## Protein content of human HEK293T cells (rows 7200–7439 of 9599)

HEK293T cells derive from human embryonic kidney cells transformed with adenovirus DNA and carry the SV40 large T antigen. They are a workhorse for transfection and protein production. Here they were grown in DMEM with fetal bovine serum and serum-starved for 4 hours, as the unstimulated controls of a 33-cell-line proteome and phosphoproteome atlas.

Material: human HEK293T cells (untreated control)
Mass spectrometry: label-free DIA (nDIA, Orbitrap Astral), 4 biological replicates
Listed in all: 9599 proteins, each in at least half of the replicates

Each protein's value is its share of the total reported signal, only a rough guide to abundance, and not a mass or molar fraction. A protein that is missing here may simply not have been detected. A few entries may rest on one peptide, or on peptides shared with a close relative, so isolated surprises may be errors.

7200. KANK1 – KN motif and ankyrin repeat domain-containing protein 1: 6.3 ppm
7201. PRR12 – Proline-rich protein 12: 6.3 ppm
7202. SCAND3 – SCAN domain-containing protein 3: 6.3 ppm
7203. RUSC1 – AP-4 complex accessory subunit RUSC1: 6.3 ppm
7204. MBNL2 – Muscleblind-like protein 2: 6.3 ppm
7205. GLI3 – Transcriptional activator GLI3: 6.3 ppm
7206. BAP1 – Ubiquitin carboxyl-terminal hydrolase BAP1: 6.3 ppm
7207. MUTYH – Adenine DNA glycosylase: 6.3 ppm
7208. AUTS2 – Autism susceptibility gene 2 protein: 6.3 ppm
7209. FAT1 – Protocadherin Fat 1: 6.3 ppm
7210. PPM1H – Protein phosphatase 1H: 6.3 ppm
7211. MROH1 – Maestro heat-like repeat-containing protein family member 1: 6.3 ppm
7212. WDR83OS – PAT complex subunit Asterix: 6.3 ppm
7213. TCIRG1 – V-type proton ATPase 116 kDa subunit a 3: 6.3 ppm
7214. FBXW4 – F-box/WD repeat-containing protein 4: 6.3 ppm
7215. GNAZ – Guanine nucleotide-binding protein G(z) subunit alpha: 6.3 ppm
7216. PDPK1 – 3-phosphoinositide-dependent protein kinase 1: 6.3 ppm
7217. HERPUD1 – Homocysteine-responsive endoplasmic reticulum-resident ubiquitin-like domain member 1 protein: 6.3 ppm
7218. WDR24 – GATOR2 complex protein WDR24: 6.3 ppm
7219. USP38 – Ubiquitin carboxyl-terminal hydrolase 38: 6.3 ppm
7220. ITGA7 – Integrin alpha-7: 6.3 ppm
7221. COX14 – Cytochrome c oxidase assembly protein COX14: 6.3 ppm
7222. WASH6P – WAS protein family homolog 6: 6.3 ppm
7223. COX18 – Cytochrome c oxidase assembly protein COX18, mitochondrial: 6.3 ppm
7224. RNF149 – E3 ubiquitin-protein ligase RNF149: 6.3 ppm
7225. DHRS13 – Dehydrogenase/reductase SDR family member 13: 6.3 ppm
7226. KATNAL1 – Katanin p60 ATPase-containing subunit A-like 1: 6.3 ppm
7227. EEPD1 – Endonuclease/exonuclease/phosphatase family domain-containing protein 1: 6.3 ppm
7228. SOWAHC – Ankyrin repeat domain-containing protein SOWAHC: 6.3 ppm
7229. ALS2 – Alsin: 6.2 ppm
7230. C3 – Complement C3: 6.2 ppm
7231. MTBP – Mdm2-binding protein: 6.2 ppm
7232. MCTS2 – Malignant T-cell-amplified sequence 2: 6.2 ppm
7233. MYC – Myc proto-oncogene protein: 6.2 ppm
7234. NUS1 – Dehydrodolichyl diphosphate synthase complex subunit NUS1: 6.2 ppm
7235. MICAL2 – [F-actin]-monooxygenase MICAL2: 6.2 ppm
7236. HOXC11 – Homeobox protein Hox-C11: 6.2 ppm
7237. CDR2L – Cerebellar degeneration-related protein 2-like: 6.2 ppm
7238. KHK – Ketohexokinase: 6.2 ppm
7239. SNX24 – Sorting nexin-24: 6.2 ppm
7240. FHIT – Bis(5'-adenosyl)-triphosphatase: 6.2 ppm
7241. PLCE1 – 1-phosphatidylinositol 4,5-bisphosphate phosphodiesterase epsilon-1: 6.2 ppm
7242. CHKB – Choline/ethanolamine kinase: 6.2 ppm
7243. EPC2 – Enhancer of polycomb homolog 2: 6.2 ppm
7244. PLIN2 – Perilipin-2: 6.2 ppm
7245. CUEDC2 – CUE domain-containing protein 2: 6.2 ppm
7246. ANKRD49 – Ankyrin repeat domain-containing protein 49: 6.2 ppm
7247. SH3RF1 – E3 ubiquitin-protein ligase SH3RF1: 6.2 ppm
7248. ELMO1 – Engulfment and cell motility protein 1: 6.2 ppm
7249. ANKRD54 – Ankyrin repeat domain-containing protein 54: 6.2 ppm
7250. BCHE – Cholinesterase: 6.2 ppm
7251. PGBD5 – PiggyBac transposable element-derived protein 5: 6.2 ppm
7252. CMTR2 – Cap-specific mRNA (nucleoside-2'-O-)-methyltransferase 2: 6.2 ppm
7253. TUBE1 – Tubulin epsilon chain: 6.2 ppm
7254. ARHGAP10 – Rho GTPase-activating protein 10: 6.2 ppm
7255. POLR3H – DNA-directed RNA polymerase III subunit RPC8: 6.2 ppm
7256. PHF20 – PHD finger protein 20: 6.2 ppm
7257. GATA6 – Transcription factor GATA-6: 6.2 ppm
7258. PEX12 – Peroxisome assembly protein 12: 6.1 ppm
7259. DIPK1B – Divergent protein kinase domain 1B: 6.1 ppm
7260. NABP2 – SOSS complex subunit B1: 6.1 ppm
7261. PLEKHH1 – Pleckstrin homology domain-containing family H member 1: 6.1 ppm
7262. CDK19 – Cyclin-dependent kinase 19: 6.1 ppm
7263. TRIM37 – E3 ubiquitin-protein ligase TRIM37: 6.1 ppm
7264. METTL8 – tRNA N(3)-cytidine methyltransferase METTL8, mitochondrial: 6.1 ppm
7265. ABHD18 – Protein ABHD18: 6.1 ppm
7266. SYDE1 – Rho GTPase-activating protein SYDE1: 6.1 ppm
7267. CDT1 – DNA replication factor Cdt1: 6.1 ppm
7268. DIP2C – Disco-interacting protein 2 homolog C: 6.1 ppm
7269. CCDC138 – Coiled-coil domain-containing protein 138: 6.1 ppm
7270. ADAMTS1 – A disintegrin and metalloproteinase with thrombospondin motifs 1: 6.1 ppm
7271. AFF1 – AF4/FMR2 family member 1: 6.1 ppm
7272. UST – Uronyl 2-sulfotransferase: 6.1 ppm
7273. ENKD1 – Enkurin domain-containing protein 1: 6.1 ppm
7274. SHROOM1 – Protein Shroom1: 6.1 ppm
7275. GYG2 – Glycogenin-2: 6.1 ppm
7276. GSE1 – Genetic suppressor element 1: 6.1 ppm
7277. CYP11B2 – Cytochrome P450 11B2, mitochondrial: 6.1 ppm
7278. SARDH – Sarcosine dehydrogenase, mitochondrial: 6.1 ppm
7279. KANSL2 – KAT8 regulatory NSL complex subunit 2: 6.1 ppm
7280. C6orf89 – Bombesin receptor-activated protein C6orf89: 6.1 ppm
7281. PABPC4L – Polyadenylate-binding protein 4-like: 6 ppm
7282. ARHGAP11A – Rho GTPase-activating protein 11A: 6 ppm
7283. LTBP1 – Latent-transforming growth factor beta-binding protein 1: 6 ppm
7284. MEX3D – RNA-binding protein MEX3D: 6 ppm
7285. ZNF675 – Zinc finger protein 675: 6 ppm
7286. SNRNP48 – U11/U12 small nuclear ribonucleoprotein 48 kDa protein: 6 ppm
7287. ZNF507 – Zinc finger protein 507: 6 ppm
7288. NFATC1 – Nuclear factor of activated T-cells, cytoplasmic 1: 6 ppm
7289. BANP – Protein BANP: 6 ppm
7290. ARL14EP – ARL14 effector protein: 6 ppm
7291. MPLKIP – M-phase-specific PLK1-interacting protein: 6 ppm
7292. ITM2B – Integral membrane protein 2B: 6 ppm
7293. C1orf174 – UPF0688 protein C1orf174: 6 ppm
7294. ATF6B – Cyclic AMP-dependent transcription factor ATF-6 beta: 6 ppm
7295. SPA17 – Sperm surface protein Sp17: 6 ppm
7296. SMIM12 – Small integral membrane protein 12: 6 ppm
7297. R3HCC1L – Coiled-coil domain-containing protein R3HCC1L: 6 ppm
7298. HSPBAP1 – HSPB1-associated protein 1: 6 ppm
7299. F8 – Coagulation factor VIII: 6 ppm
7300. FBXO46 – F-box only protein 46: 6 ppm
7301. CEP128 – Centrosomal protein of 128 kDa: 6 ppm
7302. SLC7A3 – Cationic amino acid transporter 3: 6 ppm
7303. ODF2 – Outer dense fiber protein 2: 6 ppm
7304. BCL9L – B-cell CLL/lymphoma 9-like protein: 6 ppm
7305. SNAP91 – Clathrin coat assembly protein AP180: 6 ppm
7306. GALNT4 – Polypeptide N-acetylgalactosaminyltransferase 4: 6 ppm
7307. MTERF1 – Transcription termination factor 1, mitochondrial: 6 ppm
7308. VHL – von Hippel-Lindau disease tumor suppressor: 6 ppm
7309. DYNLT3 – Dynein light chain Tctex-type 3: 6 ppm
7310. CYP2S1 – Cytochrome P450 2S1: 6 ppm
7311. ATF2 – Cyclic AMP-dependent transcription factor ATF-2: 6 ppm
7312. CLGN – Calmegin: 6 ppm
7313. SMPD1 – Sphingomyelin phosphodiesterase: 6 ppm
7314. RBBP8 – DNA endonuclease RBBP8: 6 ppm
7315. PDCD7 – Programmed cell death protein 7: 6 ppm
7316. HOXC8 – Homeobox protein Hox-C8: 6 ppm
7317. TMEM132A – Transmembrane protein 132A: 6 ppm
7318. RCHY1 – RING finger and CHY zinc finger domain-containing protein 1: 6 ppm
7319. XYLT2 – Xylosyltransferase 2: 6 ppm
7320. GABPB1 – GA-binding protein subunit beta-1: 6 ppm
7321. CDKN1A – Cyclin-dependent kinase inhibitor 1: 6 ppm
7322. GPN2 – GPN-loop GTPase 2: 6 ppm
7323. POLR3GL – DNA-directed RNA polymerase III subunit RPC7-like: 6 ppm
7324. PWWP3A – PWWP domain-containing DNA repair factor 3A: 6 ppm
7325. BMP2K – BMP-2-inducible protein kinase: 5.9 ppm
7326. PLCL2 – Inactive phospholipase C-like protein 2: 5.9 ppm
7327. CDR2 – Cerebellar degeneration-related protein 2: 5.9 ppm
7328. EXTL3 – Exostosin-like 3: 5.9 ppm
7329. SLC37A3 – Sugar phosphate exchanger 3: 5.9 ppm
7330. ASTE1 – Single-strand DNA endonuclease ASTE1: 5.9 ppm
7331. DOP1A – Protein DOP1A: 5.9 ppm
7332. NUDT6 – Nucleoside diphosphate-linked moiety X motif 6: 5.9 ppm
7333. FREM2 – FRAS1-related extracellular matrix protein 2: 5.9 ppm
7334. ZNF689 – Zinc finger protein 689: 5.9 ppm
7335. MAPDA – N6-Methyl-AMP deaminase: 5.9 ppm
7336. TTYH2 – Protein tweety homolog 2: 5.9 ppm
7337. KCTD6 – BTB/POZ domain-containing protein KCTD6: 5.9 ppm
7338. TNKS – Poly [ADP-ribose] polymerase tankyrase-1: 5.9 ppm
7339. APBB2 – Amyloid beta precursor protein binding family B member 2: 5.9 ppm
7340. SEPSECS – O-phosphoseryl-tRNA(Sec) selenium transferase: 5.9 ppm
7341. MANEA – Glycoprotein endo-alpha-1,2-mannosidase: 5.9 ppm
7342. CLSTN1 – Calsyntenin-1: 5.9 ppm
7343. ESRRB – Steroid hormone receptor ERR2: 5.9 ppm
7344. SBF2 – Myotubularin-related protein 13: 5.9 ppm
7345. AASDH – Beta-alanine-activating enzyme: 5.9 ppm
7346. SS18L2 – SS18-like protein 2: 5.9 ppm
7347. RTTN – Rotatin: 5.9 ppm
7348. SFT2D2 – Vesicle transport protein SFT2B: 5.9 ppm
7349. ARSB – Arylsulfatase B: 5.9 ppm
7350. CHD6 – Chromodomain-helicase-DNA-binding protein 6: 5.9 ppm
7351. USF3 – Basic helix-loop-helix domain-containing protein USF3: 5.9 ppm
7352. TMEM51 – Transmembrane protein 51: 5.9 ppm
7353. MSL1 – Male-specific lethal 1 homolog: 5.9 ppm
7354. YIPF1 – Protein YIPF1: 5.9 ppm
7355. AADAT – Kynurenine/alpha-aminoadipate aminotransferase, mitochondrial: 5.9 ppm
7356. PPP2R3B – Serine/threonine-protein phosphatase 2A regulatory subunit B'' subunit beta: 5.9 ppm
7357. C19orf12 – Protein C19orf12: 5.9 ppm
7358. CSRNP1 – Cysteine/serine-rich nuclear protein 1: 5.9 ppm
7359. DUSP22 – Dual specificity protein phosphatase 22: 5.9 ppm
7360. TSPAN14 – Tetraspanin-14: 5.9 ppm
7361. TUSC1 – Tumor suppressor candidate gene 1 protein: 5.8 ppm
7362. CALCOCO1 – Calcium-binding and coiled-coil domain-containing protein 1: 5.8 ppm
7363. BTN3A3 – Butyrophilin subfamily 3 member A3: 5.8 ppm
7364. MED7 – Mediator of RNA polymerase II transcription subunit 7: 5.8 ppm
7365. TMEM120A – Transmembrane protein 120A: 5.8 ppm
7366. GRK3 – G protein-coupled receptor kinase 3: 5.8 ppm
7367. NID1 – Nidogen-1: 5.8 ppm
7368. SGSM3 – Small G protein signaling modulator 3: 5.8 ppm
7369. MCF2L – Guanine nucleotide exchange factor DBS: 5.8 ppm
7370. TMEM41A – Transmembrane protein 41A: 5.8 ppm
7371. HLA-E – HLA class I histocompatibility antigen, alpha chain E: 5.8 ppm
7372. KITLG – Kit ligand: 5.8 ppm
7373. TAPT1 – Transmembrane anterior posterior transformation protein 1 homolog: 5.8 ppm
7374. SUCO – SUN domain-containing ossification factor: 5.8 ppm
7375. PLEKHA2 – Pleckstrin homology domain-containing family A member 2: 5.8 ppm
7376. CASZ1 – Zinc finger protein castor homolog 1: 5.8 ppm
7377. NAT9 – Alpha/beta-tubulin-N-acetyltransferase 9: 5.8 ppm
7378. WHR1 – Winged helix repair factor 1: 5.8 ppm
7379. STAT1 – Signal transducer and activator of transcription 1-alpha/beta: 5.8 ppm
7380. NSUN3 – tRNA (cytosine(34)-C(5))-methyltransferase, mitochondrial: 5.8 ppm
7381. PDE4D – 3',5'-cyclic-AMP phosphodiesterase 4D: 5.8 ppm
7382. RPS4Y2 – Small ribosomal subunit protein eS4, Y isoform 2: 5.8 ppm
7383. USP54 – Ubiquitin carboxyl-terminal hydrolase 54: 5.8 ppm
7384. TFAP2A – Transcription factor AP-2-alpha: 5.8 ppm
7385. MICALL2 – MICAL-like protein 2: 5.8 ppm
7386. NKIRAS1 – NF-kappa-B inhibitor-interacting Ras-like protein 1: 5.8 ppm
7387. PRR14 – Proline-rich protein 14: 5.8 ppm
7388. STK11 – Serine/threonine-protein kinase STK11: 5.7 ppm
7389. TRIM14 – Tripartite motif-containing protein 14: 5.7 ppm
7390. PEDS1 – Plasmanylethanolamine desaturase 1: 5.7 ppm
7391. ZFP36L1 – mRNA decay activator protein ZFP36L1: 5.7 ppm
7392. SIGIRR – Single Ig IL-1-related receptor: 5.7 ppm
7393. RTN2 – Reticulon-2: 5.7 ppm
7394. TBC1D7 – TBC1 domain family member 7: 5.7 ppm
7395. AMD1 – S-adenosylmethionine decarboxylase proenzyme: 5.7 ppm
7396. KPTN – KICSTOR complex protein kaptin: 5.7 ppm
7397. RBCK1 – RanBP-type and C3HC4-type zinc finger-containing protein 1: 5.7 ppm
7398. UNC13A – Protein unc-13 homolog A: 5.7 ppm
7399. PIK3R3 – Phosphatidylinositol 3-kinase regulatory subunit gamma: 5.7 ppm
7400. SLC4A4 – Electrogenic sodium bicarbonate cotransporter 1: 5.7 ppm
7401. CITED1 – Cbp/p300-interacting transactivator 1: 5.7 ppm
7402. CYBRD1 – Plasma membrane ascorbate-dependent reductase CYBRD1: 5.7 ppm
7403. NKX2-5 – Homeobox protein Nkx-2.5: 5.7 ppm
7404. LINGO1 – Leucine-rich repeat and immunoglobulin-like domain-containing nogo receptor-interacting protein 1: 5.7 ppm
7405. SLC17A5 – Sialin: 5.7 ppm
7406. ARL13B – ADP-ribosylation factor-like protein 13B: 5.7 ppm
7407. CDX2 – Homeobox protein CDX-2: 5.7 ppm
7408. COQ10B – Coenzyme Q-binding protein COQ10 homolog B, mitochondrial: 5.7 ppm
7409. TCF19 – Transcription factor 19: 5.7 ppm
7410. STARD5 – StAR-related lipid transfer protein 5: 5.7 ppm
7411. ACAD10 – Acyl-CoA dehydrogenase family member 10: 5.7 ppm
7412. TRIM59 – Tripartite motif-containing protein 59: 5.7 ppm
7413. TRIM44 – Tripartite motif-containing protein 44: 5.7 ppm
7414. ANKRD39 – Ankyrin repeat domain-containing protein 39: 5.7 ppm
7415. ZNF526 – Zinc finger protein 526: 5.7 ppm
7416. PHC1 – Polyhomeotic-like protein 1: 5.7 ppm
7417. ITGB1BP1 – Integrin beta-1-binding protein 1: 5.7 ppm
7418. ANKRD11 – Ankyrin repeat domain-containing protein 11: 5.7 ppm
7419. ADGRL2 – Adhesion G protein-coupled receptor L2: 5.7 ppm
7420. CRACR2A – EF-hand calcium-binding domain-containing protein 4B: 5.7 ppm
7421. PPP4R4 – Serine/threonine-protein phosphatase 4 regulatory subunit 4: 5.7 ppm
7422. USP9Y – Ubiquitin carboxyl-terminal hydrolase 9Y: 5.6 ppm
7423. RNF8 – E3 ubiquitin-protein ligase RNF8: 5.6 ppm
7424. ZNF174 – Zinc finger protein 174: 5.6 ppm
7425. YY1AP1 – YY1-associated protein 1: 5.6 ppm
7426. TRDMT1 – tRNA (cytosine(38)-C(5))-methyltransferase: 5.6 ppm
7427. ZNF146 – Zinc finger protein OZF: 5.6 ppm
7428. LPIN3 – Phosphatidate phosphatase LPIN3: 5.6 ppm
7429. MUL1 – Mitochondrial ubiquitin ligase activator of NFKB 1: 5.6 ppm
7430. SLX4 – Structure-specific endonuclease subunit SLX4: 5.6 ppm
7431. ADCY9 – Adenylate cyclase type 9: 5.6 ppm
7432. MLLT3 – Protein AF-9: 5.6 ppm
7433. NEXN – Nexilin: 5.6 ppm
7434. KRT2 – Keratin, type II cytoskeletal 2 epidermal: 5.6 ppm
7435. RFXANK – DNA-binding protein RFXANK: 5.6 ppm
7436. SLC25A14 – Brain mitochondrial carrier protein 1: 5.6 ppm
7437. PAM – Peptidyl-glycine alpha-amidating monooxygenase: 5.6 ppm
7438. TRAPPC6A – Trafficking protein particle complex subunit 6A: 5.6 ppm
7439. ZNF691 – Zinc finger protein 691: 5.6 ppm